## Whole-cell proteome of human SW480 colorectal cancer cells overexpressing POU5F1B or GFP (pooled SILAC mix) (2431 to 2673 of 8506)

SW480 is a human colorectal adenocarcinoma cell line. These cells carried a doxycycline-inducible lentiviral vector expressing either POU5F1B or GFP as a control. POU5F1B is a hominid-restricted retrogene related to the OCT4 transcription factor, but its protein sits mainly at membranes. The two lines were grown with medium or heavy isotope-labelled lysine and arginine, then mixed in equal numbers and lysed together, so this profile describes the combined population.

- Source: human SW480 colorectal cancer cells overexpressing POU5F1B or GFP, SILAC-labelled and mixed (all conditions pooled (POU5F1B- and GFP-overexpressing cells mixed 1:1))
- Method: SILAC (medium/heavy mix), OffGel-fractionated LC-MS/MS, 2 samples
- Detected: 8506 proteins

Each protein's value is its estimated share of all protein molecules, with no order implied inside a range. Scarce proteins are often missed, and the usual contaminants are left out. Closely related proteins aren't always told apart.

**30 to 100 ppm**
AACS (Acetoacetyl-CoA synthetase); AAMDC (Mth938 domain-containing protein); ABCD3 (ATP-binding cassette sub-family D member 3); ADD1 (Alpha-adducin); AIDA (Axin interactor, dorsalization-associated protein); ALKBH5 (RNA demethylase ALKBH5); AP3M1 (AP-3 complex subunit mu-1); APOO (MICOS complex subunit MIC26).
AQR (RNA helicase aquarius); ARMC6 (Armadillo repeat-containing protein 6); ARMT1 (Damage-control phosphatase ARMT1); ASPH (Aspartyl/asparaginyl beta-hydroxylase); ATL2 (Atlastin-2); ATP13A1 (Endoplasmic reticulum transmembrane helix translocase); ATP6V0D1 (V-type proton ATPase subunit d 1); ATPAF1 (ATP synthase mitochondrial F1 complex assembly factor 1).
ATPAF2 (ATP synthase mitochondrial F1 complex assembly factor 2); BMS1 (Ribosome biogenesis protein BMS1 homolog); BPNT2 (Golgi-resident adenosine 3',5'-bisphosphate 3'-phosphatase); BRCC3 (Lys-63-specific deubiquitinase BRCC36); BRK1 (Protein BRICK1); C8orf33 (UPF0488 protein C8orf33); C9orf78 (Splicing factor C9orf78); CADM4 (Cell adhesion molecule 4).
CASP2 (Caspase-2); CCDC12 (Coiled-coil domain-containing protein 12); CCDC22 (Coiled-coil domain-containing protein 22); CCDC6 (Coiled-coil domain-containing protein 6); CCNB1 (G2/mitotic-specific cyclin-B1); CCZ1B/CCZ1 (Vacuolar fusion protein CCZ1 homolog B); CD2BP2 (CD2 antigen cytoplasmic tail-binding protein 2); CD46 (Membrane cofactor protein).
CDC23 (Cell division cycle protein 23 homolog); CDK5 (Cyclin-dependent kinase 5); CDK7 (Cyclin-dependent kinase 7); CENPV (Centromere protein V); CFAP20 (Cilia- and flagella-associated protein 20); CIAO1 (Probable cytosolic iron-sulfur protein assembly protein CIAO1); CKMT2 (Creatine kinase S-type, mitochondrial); CKS1B (Cyclin-dependent kinases regulatory subunit 1).
CNOT9 (CCR4-NOT transcription complex subunit 9); CNPY3 (Protein canopy homolog 3); COPZ1 (Coatomer subunit zeta-1); CORO7 (Coronin-7); COX7A2L (Cytochrome c oxidase subunit 7A2-like, mitochondrial); CPSF4 (Cleavage and polyadenylation specificity factor subunit 4); CRK (Adapter molecule crk); CRNKL1 (Crooked neck-like protein 1).
CSNK1D (Casein kinase I isoform delta); CTR9 (RNA polymerase-associated protein CTR9 homolog); CUL2 (Cullin-2); CYBRD1 (Plasma membrane ascorbate-dependent reductase CYBRD1); DDRGK1 (DDRGK domain-containing protein 1); DERA (Deoxyribose-phosphate aldolase); DERL2 (Derlin-2); DNAAF10 (Dynein axonemal assembly factor 10).
DNAJA3 (DnaJ homolog subfamily A member 3, mitochondrial); DPP9 (Dipeptidyl peptidase 9); DR1 (Protein Dr1); EMC1 (ER membrane protein complex subunit 1); EPHX2 (Bifunctional epoxide hydrolase 2); ERAL1 (GTPase Era, mitochondrial); ERAP1 (Endoplasmic reticulum aminopeptidase 1); ERG28 (Ergosterol biosynthetic protein 28 homolog).
ETNK1 (Ethanolamine kinase 1); EXOC3 (Exocyst complex component 3); EXOSC3 (Exosome complex component RRP40); FIBP (Acidic fibroblast growth factor intracellular-binding protein); FMR1 (Fragile X messenger ribonucleoprotein 1); FUCA2 (Plasma alpha-L-fucosidase); GALK1 (Galactokinase); GEMIN6 (Gem-associated protein 6).
GLIPR2 (Golgi-associated plant pathogenesis-related protein 1); GLTP (Glycolipid transfer protein); GNB2L1; GOLIM4 (Golgi integral membrane protein 4); GON7 (EKC/KEOPS complex subunit GON7); GOSR1 (Golgi SNAP receptor complex member 1); GPKOW (G-patch domain and KOW motifs-containing protein); GRIPAP1 (GRIP1-associated protein 1).
GSDMA (Gasdermin-A); GSTT1 (Glutathione S-transferase theta-1); GTF3C5 (General transcription factor 3C polypeptide 5); GTPBP1 (GTP-binding protein 1); HAUS8 (HAUS augmin-like complex subunit 8); HLA-C (HLA class I histocompatibility antigen, C alpha chain); HMG20A (High mobility group protein 20A); HMGCS1 (Hydroxymethylglutaryl-CoA synthase, cytoplasmic).
HMMR (Hyaluronan mediated motility receptor); HOXB6 (Homeobox protein Hox-B6); HS1BP3 (HCLS1-binding protein 3); HSDL1 (Inactive hydroxysteroid dehydrogenase-like protein 1); IAH1 (Isoamyl acetate-hydrolyzing esterase 1 homolog); IGF2R (Cation-independent mannose-6-phosphate receptor); IKBKG (NF-kappa-B essential modulator); IPO9 (Importin-9).
IRF2BP2 (Interferon regulatory factor 2-binding protein 2); IRF3 (Interferon regulatory factor 3); ISCU (Iron-sulfur cluster assembly enzyme ISCU); LARP7 (La-related protein 7); LCMT1 (Leucine carboxyl methyltransferase 1); LEF1 (Lymphoid enhancer-binding factor 1); LRRC57 (Leucine-rich repeat-containing protein 57); LSM1 (U6 snRNA-associated Sm-like protein LSm1).
LYPLAL1 (Lysophospholipase-like protein 1); LZIC (Protein LZIC); MAK16 (Protein MAK16 homolog); MAN2C1 (Alpha-mannosidase 2C1); MAP2K1 (Dual specificity mitogen-activated protein kinase kinase 1); MECR (Enoyl-[acyl-carrier-protein] reductase, mitochondrial); MEMO1 (Protein MEMO1); METTL5 (rRNA N(6)-adenosine-methyltransferase METTL5).
MIPEP (Mitochondrial intermediate peptidase); MLH1 (DNA mismatch repair protein Mlh1); MMS19 (MMS19 nucleotide excision repair protein homolog); MPG (DNA-3-methyladenine glycosylase); MPP7 (MAGUK p55 subfamily member 7); MRPL17 (Large ribosomal subunit protein bL17m); MRPL23 (Large ribosomal subunit protein uL23m); MRPL3 (Large ribosomal subunit protein uL3m).
MRPL40 (Large ribosomal subunit protein mL40); MRPS30 (Large ribosomal subunit protein mL65); MRPS34 (Small ribosomal subunit protein mS34); MRPS5 (Small ribosomal subunit protein uS5m); MSRA (Mitochondrial peptide methionine sulfoxide reductase); MVD (Diphosphomevalonate decarboxylase); MYEF2 (Myelin expression factor 2); MZT1 (Mitotic-spindle organizing protein 1).
NAA20 (N-alpha-acetyltransferase 20); NAXD (ATP-dependent (S)-NAD(P)H-hydrate dehydratase); NCBP2 (Nuclear cap-binding protein subunit 2); NDUFS7 (NADH dehydrogenase [ubiquinone] iron-sulfur protein 7, mitochondrial); NENF (Neudesin); NFKB2 (Nuclear factor NF-kappa-B p100 subunit); NIF3L1 (NIF3-like protein 1); NMI (N-myc-interactor).
NOL6 (Nucleolar protein 6); NOLC1 (Nucleolar and coiled-body phosphoprotein 1); NOPCHAP1 (NOP protein chaperone 1); NRDC (Nardilysin); NT5C3A (Cytosolic 5'-nucleotidase 3A); NUDCD2 (NudC domain-containing protein 2); NUDT14 (Uridine diphosphate glucose pyrophosphatase NUDT14); NXT1 (NTF2-related export protein 1).
OPTN (Optineurin); PARD6B (Partitioning defective 6 homolog beta); PAWR (PRKC apoptosis WT1 regulator protein); PBK (Lymphokine-activated killer T-cell-originated protein kinase); PCBD2 (Pterin-4-alpha-carbinolamine dehydratase 2); PCYT2 (Ethanolamine-phosphate cytidylyltransferase); PDCD2L (Programmed cell death protein 2-like); PHC2 (Polyhomeotic-like protein 2).
PHF10 (PHD finger protein 10); PHLDB2 (Pleckstrin homology-like domain family B member 2); PIGK (GPI-anchor transamidase); PLOD1 (Procollagen-lysine,2-oxoglutarate 5-dioxygenase 1); POGLUT3 (Protein O-glucosyltransferase 3); POLD1 (DNA polymerase delta catalytic subunit); POLD2 (DNA polymerase delta subunit 2); POLR2B (DNA-directed RNA polymerase II subunit RPB2).
POLR2E (DNA-directed RNA polymerases I, II, and III subunit RPABC1); PPP1R13L (RelA-associated inhibitor); PPP6R1 (Serine/threonine-protein phosphatase 6 regulatory subunit 1); PRCC (Proline-rich protein PRCC); PREP (Prolyl endopeptidase); PRKAB1 (5'-AMP-activated protein kinase subunit beta-1); PRRC2C (Protein PRRC2C); PTBP3 (Polypyrimidine tract-binding protein 3).
PTPN23 (Tyrosine-protein phosphatase non-receptor type 23); PWP2 (Periodic tryptophan protein 2 homolog); PYCR3 (Pyrroline-5-carboxylate reductase 3); QRICH1 (Transcriptional regulator QRICH1); QTRT2 (Queuine tRNA-ribosyltransferase accessory subunit 2); RAB13 (Ras-related protein Rab-13); RAB4A (Ras-related protein Rab-4A); RAB9A (Ras-related protein Rab-9A).
RABGAP1 (Rab GTPase-activating protein 1); RAD51C (DNA repair protein RAD51 homolog 3); RAD51D (DNA repair protein RAD51 homolog 4); RAVER1 (Ribonucleoprotein PTB-binding 1); RBM22 (Pre-mRNA-splicing factor RBM22); RBM34 (RNA-binding protein 34); RBM7 (RNA-binding protein 7); RCOR1 (REST corepressor 1).
RIF1 (Telomere-associated protein RIF1); RMDN1 (Regulator of microtubule dynamics protein 1); RNF20 (E3 ubiquitin-protein ligase BRE1A); RNF40 (E3 ubiquitin-protein ligase BRE1B); RPL22L1 (Ribosomal protein eL22-like); RSRC2 (Arginine/serine-rich coiled-coil protein 2); RUFY1 (RUN and FYVE domain-containing protein 1); SCCPDH (Saccharopine dehydrogenase-like oxidoreductase).
SCP2 (Sterol carrier protein 2); SCYL2 (SCY1-like protein 2); SDAD1 (Protein SDA1 homolog); SELENOK (Selenoprotein K); SENP3 (Sentrin-specific protease 3); SEPTIN6 (Septin-6); SETD7 (Histone-lysine N-methyltransferase SETD7); SLC25A22 (Mitochondrial glutamate carrier 1).
SLC5A6 (Sodium-dependent multivitamin transporter); SMARCC1 (SWI/SNF complex subunit SMARCC1); SMARCD2 (SWI/SNF-related matrix-associated actin-dependent regulator of chromatin subfamily D member 2); SMARCE1 (SWI/SNF-related matrix-associated actin-dependent regulator of chromatin subfamily E member 1); SMNDC1 (Survival of motor neuron-related-splicing factor 30); SNF8 (Vacuolar-sorting protein SNF8); SNRNP27 (U4/U6.U5 small nuclear ribonucleoprotein 27 kDa protein); SORBS1 (Sorbin and SH3 domain-containing protein 1).
SPECC1L (Cytospin-A); SPRYD4 (SPRY domain-containing protein 4); SRRM2 (Serine/arginine repetitive matrix protein 2); SSR1 (Translocon-associated protein subunit alpha); STAG2 (Cohesin subunit SA-2); STAT3 (Signal transducer and activator of transcription 3); SURF2 (Surfeit locus protein 2); SVIP (Small VCP/p97-interacting protein).
SYNE3 (Nesprin-3); TBPL1 (TATA box-binding protein-like 1); TCEAL4 (Transcription elongation factor A protein-like 4); TERF2IP (Telomeric repeat-binding factor 2-interacting protein 1); TEX10 (Testis-expressed protein 10); TEX264 (Testis-expressed protein 264); TFB2M (Dimethyladenosine transferase 2, mitochondrial); THG1L (Probable tRNA(His) guanylyltransferase).
THOC7 (THO complex subunit 7); TMEM11 (Transmembrane protein 11, mitochondrial); TMEM41B (Transmembrane protein 41B); TMX4 (Thioredoxin-related transmembrane protein 4); TSC22D4 (TSC22 domain family protein 4); TSPAN33 (Tetraspanin-33); TUBGCP3 (Gamma-tubulin complex component 3); TXNRD2 (Thioredoxin reductase 2, mitochondrial).
UQCR10 (Cytochrome b-c1 complex subunit 9); USP11 (Ubiquitin carboxyl-terminal hydrolase 11); VPS26B (Vacuolar protein sorting-associated protein 26B); WBP11 (WW domain-binding protein 11); WBP4 (WW domain-binding protein 4); WDR3 (WD repeat-containing protein 3); WDR46 (WD repeat-containing protein 46); WDR75 (WD repeat-containing protein 75).
ZFR (Zinc finger RNA-binding protein); ZNF512 (Zinc finger protein 512); ZNF593 (Zinc finger protein 593).